# Oxysterol binding protein (NCU04610) in Neurospora crassa

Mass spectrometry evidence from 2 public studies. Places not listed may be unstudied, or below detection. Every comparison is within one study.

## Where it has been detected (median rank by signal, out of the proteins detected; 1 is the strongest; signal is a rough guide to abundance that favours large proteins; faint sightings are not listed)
- mycelium: #1600 of 3600 (1 study)
- conidia: #1700 of 3600 (1 study)
- cultured cells: #1900 of 3600 (1 study)